== ATP-dependent translocase ABCB1 (Abcb1b) in Mus musculus ==

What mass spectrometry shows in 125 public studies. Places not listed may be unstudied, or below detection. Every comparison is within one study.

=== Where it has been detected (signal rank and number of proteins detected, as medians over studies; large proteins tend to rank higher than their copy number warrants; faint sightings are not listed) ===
  ovary; rank 280 of 5900 (1 study)
  feces; rank 260 of 990 (1 study)
  B cells; rank 820 of 7500 (1 study)
  granulosa cells; rank 550 of 3200 (1 study)
  N9 microglia; rank 790 of 6300 (1 study)
  cortical GFP-negative cells; rank 790 of 3900 (2 studies, 600 to 990)
  NIH-3T3 cells; rank 890 of 4900 (5 studies, 260 to 2900)
  ML-1 cells; rank 1100 of 7000 (1 study)
  Hepa 1-6 cells; rank 1400 of 7800 (1 study)
  Pfa1 cells; rank 1100 of 4100 (1 study)
  E0771 cells; rank 1400 of 6000 (1 study)
  kidney glomerulus; rank 1800 of 8800 (1 study)
  cardiomyocytes; rank 700 of 1300 (1 study)
  IMG microglial cells; rank 1800 of 7700 (2 studies, 1100 to 2400)
  MH22a cells; rank 1700 of 6300 (1 study)
  lymph node T cells; rank 1900 of 7000 (1 study)
  cerebral microvessels; rank 1100 of 2300 (1 study)
  lung adenocarcinoma cells; rank 1700 of 5500 (1 study)
  B16-F10 cells; rank 2000 of 7400 (1 study)
  Y1 cells; rank 1300 of 3400 (1 study)
  CD8+ T cells; rank 2000 of 7100 (8 studies, middle half 1600 to 3000)
  cortical astrocytes; rank 1900 of 6500 (1 study)
  RAW264.7 cells; rank 1900 of 5100 (2 studies, 1600 to 2300)
  Pfa1 embryonic fibroblasts; rank 1500 of 2800 (1 study)
  NSC-34 cells; rank 2300 of 6300 (1 study)
  leukemia stem cells; rank 2300 of 6100 (2 studies, 610 to 4000)
  bone marrow-derived macrophages; rank 2400 of 6300 (5 studies, 1700 to 4100)
  KP-1 cells; rank 1800 of 3600 (1 study)
  Th2 cells; rank 2700 of 7200 (2 studies, 2600 to 2700)
  CLU177 cells; rank 2100 of 4100 (1 study)
  Hoxb8-derived macrophages; rank 2100 of 4300 (1 study)
  KPK cells; rank 2000 of 3700 (1 study)
  embryonic fibroblasts; rank 2700 of 6400 (17 studies, middle half 2300 to 3100)
  activated splenocytes; rank 2400 of 5000 (1 study)
  hepatoma cells; rank 3100 of 8600 (1 study)
  immortalized bone marrow-derived macrophages; rank 2200 of 4400 (1 study)
  late 2-cell embryo; rank 2500 of 5200 (2 studies, 2300 to 2600)
  BV-2 cells; rank 2800 of 6100 (2 studies, 2300 to 3200)
  fibroblasts; rank 2800 of 6400 (2 studies, 2800 to 2900)
  Th17 cells; rank 2800 of 6000 (1 study)
  T-cell blasts; rank 2300 of 4100 (1 study)
  podocytes; rank 3100 of 7400 (1 study)
  MII oocytes; rank 2600 of 5200 (2 studies, 2500 to 2700)
  colon (Mus musculus with Citrobacter rodentium); rank 2600 of 4700 (1 study)
  mast cells; rank 3100 of 6600 (1 study)
  hematopoietic progenitor cells; rank 3200 of 6600 (1 study)
  MIN6 cells; rank 3600 of 8300 (1 study)
  cytotoxic T cells; rank 3200 of 6300 (4 studies, 2700 to 4400)
  late 1-cell embryo; rank 2900 of 5200 (2 studies, 2900 to 3000)
  bone marrow inflammatory monocytes; rank 3400 of 6700 (1 study)
  immortalized macrophages; rank 2900 of 4900 (1 study)
  pancreatic cancer organoids; rank 3000 of 5100 (1 study)
  pancreatic cancer cells; rank 3600 of 7100 (1 study)
  mIMCD3 cells; rank 3100 of 5500 (1 study)
  tenocytes; rank 3300 of 6200 (1 study)
  embryonic stem cells; rank 3500 of 6600 (6 studies, 1400 to 4800)
  LLC cells; rank 3200 of 5500 (1 study)
  bone marrow monocytes; rank 2800 of 4200 (1 study)
  kidney tubules; rank 3900 of 6600 (1 study)
  small cell lung cancer cells; rank 3700 of 5700 (1 study)
  T cells; rank 4200 of 7400 (1 study)
  lung fibroblasts; rank 4500 of 7100 (1 study)
  intestinal epithelial cells; rank 4600 of 7300 (1 study)
  splenic red pulp macrophages; rank 4300 of 6400 (1 study)

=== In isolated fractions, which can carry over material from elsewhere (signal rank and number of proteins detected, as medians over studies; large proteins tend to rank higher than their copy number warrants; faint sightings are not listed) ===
  M1 myeloid leukemia cells, cell surface; rank 14 of 800 (1 study)
  embryonic stem cells, cell surface; rank 80 of 1000 (1 study)
  MH-S cells, extracellular vesicles; rank 190 of 4300 (1 study)
  dermal microvascular endothelial cells, extracellular vesicles; rank 200 of 3300 (1 study)
  bone marrow-derived macrophages, phagosomes; rank 260 of 2100 (1 study)
  T-cell blasts, T-cell immunological synaptosomes; rank 340 of 3300 (1 study)
  T-cell blasts, exosomes; rank 370 of 3100 (1 study)
  brain endothelial cells, extracellular vesicles; rank 570 of 4900 (1 study)
  bone marrow, membranes; rank 1700 of 8500 (1 study)

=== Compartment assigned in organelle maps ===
  plasma membrane; E14TG2a cells

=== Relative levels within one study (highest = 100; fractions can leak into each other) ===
  fractions of 4T1 cells: blebbisomes 100, motile vesicles 85, small extracellular vesicles 60, large extracellular vesicles 33, down to 2800 g pellet 30

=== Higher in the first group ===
  B cells purified from lymph nodes of adult C57BL/6 mice; anti-CD40 (40 h) vs naive: quantified only in CD40 (n=3)
  B cells purified from lymph nodes of adult C57BL/6 mice; anti-CD40 + IL-4 (40 h) vs naive: quantified only in CD40 + IL-4 (n=3)
  B cells purified from lymph nodes of adult C57BL/6 mice; anti-IgM (40 h) vs naive: quantified only in IgM (n=3)
  B cells purified from lymph nodes of adult C57BL/6 mice; anti-IgM + anti-CD40 (40 h) vs naive: quantified only in IgM + CD40 (n=3); this study has 2 more such comparisons
  FACS-sorted blood progenitor cells from mice; GATA-2 -77 enhancer mutant vs wild type: 3.6× (n=3)
  cytoplasmic fraction of bone marrow cells from INR leukemic mice co-cultured with bone marrow endothelial cells; Compound 27 Elovl1 inhibitor (5 days) vs vehicle: 2× (n=3)
  membrane fraction of bone marrow cells from INR leukemic mice co-cultured with bone marrow endothelial cells; Compound 27 Elovl1 inhibitor (7 days) vs vehicle: 1.5× (n=3)
  interscapular brown adipose tissue of mice; high-fat diet vs normal chow diet: 1.3× (n=4)
  C2C12 mouse myotubes; T-cadherin siRNA vs control siRNA: 1.5× (n=4)
  primary CD4+ T cells from mice transduced with an empty vector; CD3/CD28 activation for 24 h vs non-stimulated, empty vector: 1.5× (n=4)
  primary CD4+ T cells from mice transduced with an empty vector; CD3/CD28 activation for 48 h vs non-stimulated, empty vector: 2.1× (n=4)
  CD8+ T cells from wild-type mice; CD3/CD28 stimulation for 48 h vs not stimulated, Foxk1 knockout: 2.1× (n=4)
  mouse embryonic fibroblasts and early iPSC colonies during reprogramming with Yamanaka factors; CYLD-deficient vs wild-type, day 4 of reprogramming: 1.5× (n=3)
  mouse embryonic fibroblasts and early iPSC colonies during reprogramming with Yamanaka factors; day 3 vs day 0 of reprogramming, CYLD-deficient: 1.5× (n=3)
  mouse EPP2 pancreatic cancer cells with doxycycline-induced Cas9; Elp3 knockout vs control, both with 50 nM rapamycin: 1.7× (n=5)
  immortalized bone-marrow-derived macrophages from mice; extracellular lipid IVa vs extracellular Kdo2-lipid A (1 ng/mL, 24 h): 2.6× (n=3)
  mouse lung tumor-derived cells expressing Eml4-Alk variant 1; brigatinib vs DMSO: 120× (n=4)
  mouse MBEC4 brain microvascular endothelial cells; low arginine vs normal arginine medium, both with GCN2iB: 1.5× (n=3)
  mouse MH22a hepatoma cells; tirapazamine-resistant subline (kept in 5 µM tirapazamine) vs parental line: 1.3× (n=3)
  CD11b-positive microglia isolated from cerebrum of mice; APP NL-G-F knock-in vs wild type, 12 months old: 1.5× (n=3)
  mouse NIH/3T3 fibroblasts; cycloheximide vs control: 1.7× (n=4)

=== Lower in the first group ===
  splenic follicular B cells from mice, sorted and activated in culture with anti-IgM and IL-4 for 24 h; Myc knockout vs control: 1.8× (n=3)
  primary B cells from mouse lymph nodes, activated in culture; rapamycin vs no rapamycin, both with anti-IgM + anti-CD40 + IL-4: 3.9× (n=3)
  immortalized bone-marrow-derived macrophages from mice; extracellular Kdo2-lipid A (1 ng/mL, 24 h) vs untreated: 2.1× (n=3)
  immortalized bone-marrow-derived macrophages from mice; Pam3CSK4 priming then transfected lipid IVa vs untreated: 1.8× (n=3)
  kidney of mice with hepatocyte-specific Uox deletion and control mice; liver-specific Uox knockout vs control: 2.7× (n=6)
  mouse lung tumor-derived cells expressing Eml4-Alk variant 1; lorlatinib vs DMSO: 6.7× (n=4)

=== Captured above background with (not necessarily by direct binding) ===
  streptavidin pull-downs of TurboID-biotinylated proteins from mouse N2a neuroblastoma cells stably expressing TurboID, labelled with 50 µM biotin for 30 min; BIN1 isoform 1-TurboID vs cytosolic TurboID proximity labeling: 2.1× (n=3)

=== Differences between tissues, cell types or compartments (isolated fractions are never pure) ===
  extracellular vesicles from mouse 4T1 breast cancer cells; MoVes vs small EVs: 1.6× higher (n=3)
  extracellular vesicles from mouse 4T1 breast cancer cells; MoVes vs large EVs: 2.2× higher (n=3)
  Mus musculus; GFP-positive interneurons vs GFP-negative cells, both sham: 2.3× lower (n=6)
  Mus musculus; cTECs vs mTECs: 1.9× lower (n=3)
  Mus musculus T-cell blasts; TIS vs parental cell lysate: 35× higher (n=3)
  Mus musculus T-cell blasts; exosomes vs parental cell lysate: 51× higher (n=3)
  Mus musculus T-cell blasts; TIS vs parental cell lysate: 31× higher (n=3)
  Mus musculus T-cell blasts; exosomes vs parental cell lysate: 13× higher (n=3)
  Mus musculus T-cell blasts; CD8+ vs CD4+ T-cell blast lysate: 3.2× higher (n=3)

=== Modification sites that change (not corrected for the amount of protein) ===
  S659 phosphorylation (P06795): mouse NIH3T3 cell clones stably expressing human Erk1; day 3 vs day 1 after plating, wild-type Erk1: 4× lower (n=3)
  S665 phosphorylation (P06795): mouse NMuMG mammary epithelial cells stably expressing the indicated construct; Fgfr2 lacking exon 18 overexpression vs GFP: quantified only in Fgfr2-dE18 (n=4)
  S665 phosphorylation (P06795): mouse NMuMG mammary epithelial cells stably expressing the indicated construct; Fgfr2 lacking exon 18 vs full-length Fgfr2: quantified only in Fgfr2-dE18 (n=4)
  S669 phosphorylation (P06795): mouse NMuMG mammary epithelial cells stably expressing the indicated construct; Fgfr2 lacking exon 18 overexpression vs GFP: quantified only in Fgfr2-dE18 (n=4)
  S669 phosphorylation (P06795): mouse NMuMG mammary epithelial cells stably expressing the indicated construct; Fgfr2 lacking exon 18 vs full-length Fgfr2: quantified only in Fgfr2-dE18 (n=4)